Title: Dlg2 (Disks large homolog 2) in Mus musculus

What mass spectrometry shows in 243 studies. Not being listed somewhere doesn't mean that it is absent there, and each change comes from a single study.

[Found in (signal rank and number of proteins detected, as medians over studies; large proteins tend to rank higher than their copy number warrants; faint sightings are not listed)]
• prefrontal cortex — no. 290 of 5600 (4 studies, 220 to 380)
• cerebral cortex — no. 350 of 4400 (16 studies, middle half 250 to 510)
• striatum — no. 380 of 4700 (11 studies, middle half 340 to 740)
• midbrain — no. 420 of 5100 (1 study)
• medial prefrontal cortex — no. 300 of 2400 (1 study)
• brain — no. 430 of 4300 (45 studies, middle half 290 to 840)
• hippocampus — no. 430 of 4100 (45 studies, middle half 300 to 530)
• frontal cortex — no. 560 of 5400 (2 studies, 460 to 650)
• Purkinje cells — no. 390 of 2600 (1 study)
• neural retina — no. 620 of 6200 (2 studies, 590 to 640)
• corpus callosum — no. 610 of 5100 (2 studies, 450 to 780)
• thalamus — no. 640 of 5200 (2 studies, 530 to 760)
• cerebellum — no. 530 of 3500 (12 studies, middle half 420 to 770)
• ventral tegmental area — no. 520 of 3200 (1 study)
• cortex — no. 530 of 3400 (4 studies, 170 to 780)
• hippocampal graft (Homo sapiens with Mus musculus) — no. 860 of 7600 (1 study)
• cortico-hippocampal neurons — no. 640 of 3800 (1 study)
• retina — no. 640 of 3800 (14 studies, middle half 440 to 870)
• dentate gyrus — no. 660 of 3800 (2 studies, 290 to 1000)
• mixed forebrain culture — no. 720 of 3300 (1 study)
• motor cortex — no. 590 of 2100 (1 study)
• forebrain excitatory neurons — no. 900 of 4700 (1 study)
• caudate putamen — no. 520 of 1500 (1 study)
• nucleus accumbens — no. 560 of 1700 (4 studies, 250 to 650)
• olfactory bulb — no. 980 of 4800 (2 studies, 880 to 1100)
• brain interstitial fluid — no. 340 of 510 (1 study)
• cortical neurons — no. 1100 of 5200 (8 studies, middle half 870 to 1600)
• cultured hippocampal neurons — no. 1100 of 4400 (1 study)
• hippocampal neurons — no. 1400 of 7300 (2 studies, 1200 to 1600)
• hippocampal CA pyramidal cell layer — no. 1000 of 3800 (1 study)
• brainstem — no. 1200 of 5000 (2 studies, 970 to 1400)
• hypothalamus — no. 1100 of 3900 (9 studies, middle half 1000 to 1200)
• medial forebrain bundle — no. 670 of 1500 (1 study)
• cortical neurons (Mus musculus with West Nile virus) — no. 1300 of 4800 (1 study)
• ventral mesencephalon — no. 750 of 1500 (1 study)
• dentate gyrus granule cell layer — no. 1300 of 3700 (1 study)
• primary neurons — no. 2000 of 9200 (1 study)
• hippocampal slice culture — no. 960 of 1700 (1 study)
• NSC-34 cells — no. 2000 of 6300 (1 study)
• forebrain — no. 1800 of 4700 (2 studies, 560 to 3000)
• spinal cord — no. 1500 of 3400 (4 studies, 1000 to 1600)
• cortical cultures — no. 1800 of 4200 (1 study)
• cortical cultures (Mus musculus with Human alphaherpesvirus 1) — no. 2000 of 4100 (1 study)
• mini-oocytes — no. 2600 of 6000 (1 study)
• neuroblastoma tumor — no. 3200 of 8200 (2 studies, 2100 to 4300)
• paw skin — no. 3000 of 6900 (2 studies, 2700 to 3200)
• embryonic cerebral cortex — no. 2900 of 6200 (2 studies, 2600 to 3100)
• astrocytes — no. 2900 of 6200 (1 study)
• mast cells — no. 3300 of 6600 (1 study)
• cardiac outflow tract — no. 3200 of 6200 (1 study)
• dorsal root ganglion — no. 3800 of 7900 (3 studies, 3100 to 3800)
• circle of Willis — no. 2800 of 4000 (1 study)
• NIH-3T3 cells — no. 3400 of 5700 (1 study)
• spleen — no. 4300 of 8300 (5 studies, 3600 to 5200)
• sciatic nerve — no. 4000 of 7000 (3 studies, 2900 to 4100)
• thoracic aorta — no. 4200 of 7900 (1 study)
• embryonic fibroblasts — no. 3900 of 6400 (1 study)
• cardiomyocytes — no. 3700 of 5500 (1 study)
• Th17 cells — no. 4100 of 6000 (1 study)
• stomach — no. 4700 of 7700 (2 studies, 3700 to 5700)
• large intestine — no. 4600 of 7300 (1 study)
• splenic red pulp macrophages — no. 4300 of 6400 (1 study)

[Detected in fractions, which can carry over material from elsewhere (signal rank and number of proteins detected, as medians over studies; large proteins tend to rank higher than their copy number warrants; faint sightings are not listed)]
• brain, synaptoneurosomes — no. 94 of 4300 (1 study)
• forebrain, integral membranes — no. 88 of 1900 (1 study)
• cerebral cortex, synaptoneurosomes — no. 160 of 5500 (2 studies, 130 to 190)
• hippocampus, FACS-sorted mossy fiber synaptosomes — no. 130 of 2400 (1 study)
• prefrontal cortex, synaptic membranes — no. 190 of 3100 (1 study)
• brain, synaptosomes — no. 170 of 1800 (1 study)
• brain, synaptic vesicles — no. 220 of 3100 (1 study)
• cerebral cortex, synaptosomes — no. 320 of 6400 (2 studies, 230 to 420)
• brain, membranes — no. 280 of 3700 (4 studies, 84 to 560)
• hippocampus, synaptic membranes — no. 260 of 2900 (1 study)
• striatum synaptosomes, synaptosomes — no. 250 of 2500 (1 study)
• striatum, synaptic membranes — no. 280 of 2700 (2 studies, 270 to 280)
• synaptosomes — no. 280 of 2300 (2 studies, 260 to 300)
• cerebral cortex, synaptic membranes — no. 200 of 1100 (1 study)
• hippocampus, synaptosomes — no. 400 of 3900 (6 studies, 220 to 520)
• hippocampus, P2 membrane fraction — no. 350 of 2900 (1 study)
• cerebral cortex, cytosol — no. 720 of 8200 (1 study)
• cerebellum, synaptic membranes — no. 440 of 3000 (1 study)
• hippocampus, cytosol — no. 720 of 7800 (1 study)
• striatum, synaptosomes — no. 750 of 7800 (1 study)
• brain, mitochondria — no. 460 of 2700 (2 studies, 340 to 580)
• striatum, synaptic mitochondria — no. 290 of 1000 (1 study)
• hippocampus, autophagic vesicles — no. 440 of 1800 (1 study)
• cortical neuron neurites, neurites — no. 870 of 4500 (1 study)
• spinal cord, insoluble fraction — no. 810 of 3800 (1 study)
• brain and spinal cord, myelin — no. 950 of 4400 (1 study)
• retina, membranes — no. 1200 of 4200 (1 study)
• cortical neuron soma, soma — no. 1400 of 5800 (1 study)

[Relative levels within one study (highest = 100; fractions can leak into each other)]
• brain 100, kidney 12, liver 10
• brain 100, liver 18, kidney 18
• brain 100, stomach 8, large intestine 6, bone marrow 4, down to spleen 4
• dorsal spinal cord 100, paw skin 27, dorsal root ganglion 16, sciatic nerve 10
• frontal cortex 100, hippocampus 92, cerebellum 71, olfactory bulb 64, down to tectum 43

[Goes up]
• 4 weeks vs 1 week of age — brain of C57BL/6J mice — 2.2x (n=9)
• heterozygous Chchd10 mutant knock-in vs wild type — heart tissue of mice — 1.9x (n=4)
• E15.5 vs E14 — neocortex lysate of CD-1 mice — 3.4x (n=3)
• rd10 retinal degeneration vs wild type, both dark-reared — retina of dark-reared C57BL/6J mice at about postnatal day 37 — 1.5x (n=4)
• Pkp2 conditional knockout vs control — right ventricle of mice — 1.3x (n=5)
• 4 weeks vs 1 week of age — spleen of C57BL/6J mice — 1.8x (n=10)
• pathogenic Th2 (TSLP + anti-GITR) vs classical Th2 polarisation, in HDAC1 knockout cells — in vitro polarised CD4+ T cells from spleen and lymph nodes of mice — 2.5x (n=4)

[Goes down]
• Yamanaka factor induction (i4F-NES) vs control — cortex of E15.5 mouse embryos — 2.1x (n=4)
• medium from Atg7 knockout adipocytes vs medium from wild type adipocytes, both on high-fat diet — medium conditioned for 24 h by gonadal white adipose tissue adipocytes from high-fat-diet-fed mice — 2.2x (n=4)
• IgE and IL-33 vs untreated — cultured primary mouse mast cells — 2.5x (n=4)
• IgE, IL-4 and IL-33 vs untreated — cultured primary mouse mast cells — 1.8x (n=4)

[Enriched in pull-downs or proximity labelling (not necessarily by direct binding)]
• TH-Cre;Rosa26-TurboID biotinylated-protein pull-down vs wild-type without TurboID — streptavidin pull-downs from brainstem of adult mice — 2x (n=3)
• light irradiation (100 mA) vs no light — biotin-labeled proteins enriched from mouse cerebellum after in vivo photo-proximity labeling with GRID2 nanobody Nb381-DBF and labeling reagent 2 — 5.1x (n=2)
• light irradiation (50 mA) vs 0 mA — biotin-labeled proteins enriched from mouse cerebellum after in vivo photo-proximity labeling with GRID2 nanobody Nb381-DBF and labeling reagent 2 — 3x (n=2)
• Nb381-DBF (GRID2-targeted) vs MBF-COOH photosensitizer — biotin-labeled proteins enriched from mouse cerebellum after in vivo photo-proximity labeling with labeling reagent 2 — 2.8x (n=2)
• PSD95 turboID vs cytosolic turboID — streptavidin pull-downs of biotinylated proteins from mouse cortical neurons — 8.4x (n=2)
• Homer1 turboID vs cytosolic turboID — streptavidin pull-downs of biotinylated proteins from mouse cortical neurons — 2.3x (n=2)
• PSD95 turboID vs no turboID — streptavidin pull-downs of biotinylated proteins from mouse cortical neurons — 21x (n=2)
• PSD95 BioID pull-down vs luciferase BioID control — BioID streptavidin pull-downs from cultured mouse cortical neurons — 2.7x (n=3)
• anti-ESRRB IP vs control antibody IP, asynchronous cells — control-antibody and anti-ESRRB chromatin immunoprecipitates from crosslinked mouse E14 embryonic stem cells — quantified only in Asyn ESRRB IP (n=3)
• PSD95 intrabody-TurboID vs control TurboID, wild-type mice, 1 month — biotinylated proteins captured from hippocampal CA1 pyramidal neurons of mice — 6.1x (n=4)
• PSD95 intrabody-TurboID vs control TurboID, AppNL-G-F mice, 1 month — biotinylated proteins captured from hippocampal CA1 pyramidal neurons of mice — 3.9x (n=4)
• PSD95 intrabody-TurboID vs control TurboID, wild-type mice, 6 months — biotinylated proteins captured from hippocampal CA1 pyramidal neurons of mice — 5.7x (n=4)
• PSD95 intrabody-TurboID vs control TurboID, AppNL-G-F mice, 6 months — biotinylated proteins captured from hippocampal CA1 pyramidal neurons of mice — 5.3x (n=4); this study has 4 more such comparisons
• PSD95-FLAG pull-down vs no-FLAG control — anti-FLAG pull-downs from hippocampus of P150 mice — 1900x (n=3)
• APEX2 labeling vs APEX2-negative control — streptavidin pull-downs from medial forebrain bundle of adult mice with APEX2 expressed in dopaminergic neurons — quantified only in MFB APEX2 (n=4)
• PSD-targeted TurboID vs no TurboID — streptavidin pull-downs from somatosensory cortex of Tlx3-Cre mice (layer 5 IT neurons) — 53x (n=2)
• PSD-targeted TurboID vs cytoplasmic TurboID — streptavidin pull-downs from somatosensory cortex of Tlx3-Cre mice (layer 5 IT neurons) — 9.9x (n=3)
• PSD-targeted TurboID vs no TurboID — streptavidin pull-downs from somatosensory cortex of Sim1-Cre mice (layer 5 PT neurons) — 33x (n=2)
• PSD-targeted TurboID vs cytoplasmic TurboID — streptavidin pull-downs from somatosensory cortex of Sim1-Cre mice (layer 5 PT neurons) — 8.3x (n=3)
• Anxa1-Cre APEX2 pull-down vs Cre-negative control, Lrrk2 G2019S vehicle — streptavidin pull-downs of APEX2-biotinylated proteins from the substantia nigra pars compacta of adult mice with Anxa1-Cre-targeted dopamine neurons — 8.5x (n=3)
• APEX2 labeling vs APEX2-negative control — streptavidin pull-downs from ventral midbrain of adult mice with APEX2 expressed in dopaminergic neurons — quantified only in VM APEX2 (n=4)

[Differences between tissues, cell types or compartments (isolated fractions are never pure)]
• brain capillary fraction vs whole brain lysate — Mus musculus — 5x lower (n=4)
• isolated brain endothelial cells vs full brain tissue — Mus musculus — 160x lower (n=4)
• cerebellum vs hippocampus, males — Mus musculus synaptic membranes — 1.7x lower (n=4)
• dorsal spinal cord vs dorsal root ganglia — Mus musculus — 6.2x higher (n=6)
• kidney vs brain — Mus musculus — 8.8x lower (n=2)
• kidney vs brain — Mus musculus — 5.7x lower (n=2)
• liver vs brain — Mus musculus — 10x lower (n=2)
• liver vs brain — Mus musculus — 5.5x lower (n=2)

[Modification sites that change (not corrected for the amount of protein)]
• S28 phosphorylation (Q91XM9): P301S (PS19) tauopathy model vs wild type — brain (anterior left hemisphere) of mice — 3.2x lower (n=4)
• S318+S323+S328 phosphorylation (Q91XM9): TrkC D240A;D242A knock-in vs wild type — hippocampus of 4-week-old mice — 1.3x higher (n=4)
• S323 phosphorylation (Q91XM9): high KCl (56 mM, 5 min) vs low KCl (5.6 mM, 5 min) — cultured hippocampal neurons from mouse embryos (DIV21) — 2.1x lower (n=4)
• S328 phosphorylation (Q91XM9): high KCl (56 mM, 5 min) vs low KCl (5.6 mM, 5 min) — cultured hippocampal neurons from mouse embryos (DIV21) — 2.2x lower (n=4)
• S360 phosphorylation (Q91XM9): high KCl (56 mM, 5 min) vs low KCl (5.6 mM, 5 min) — cultured hippocampal neurons from mouse embryos (DIV21) — 2.5x lower (n=4)
• S360 phosphorylation (Q91XM9): TrkC D240A;D242A knock-in vs wild type — hippocampus of 4-week-old mice — 1.3x higher (n=4)
• S65 phosphorylation (Q91XM9): pilocarpine-induced status epilepticus vs mock treatment, 4 h, both given diazepam — hippocampus of adult male C57BL/6N mice — 81x lower (n=4)
• T341 phosphorylation (Q91XM9): pilocarpine-induced status epilepticus vs mock treatment, both 24 h after, diazepam given to both — hippocampus of adult male C57BL/6N mice — 1.5x lower (n=4)
• T638 phosphorylation (Q91XM9): high KCl (56 mM, 5 min) vs low KCl (5.6 mM, 5 min) — cultured hippocampal neurons from mouse embryos (DIV21) — 1.8x lower (n=4)
• T638 phosphorylation (Q91XM9): TrkC D240A;D242A knock-in vs wild type — hippocampus of 4-week-old mice — 1.5x higher (n=4)
• Y58 phosphorylation (Q91XM9): pilocarpine-induced status epilepticus vs mock treatment, both 4 h after, diazepam given to both — hippocampus of adult male C57BL/6N mice — 1.5x lower (n=4)
• Y58 phosphorylation (Q91XM9): pilocarpine-induced status epilepticus vs mock treatment, both 24 h after, diazepam given to both — hippocampus of adult male C57BL/6N mice — 1.7x lower (n=4)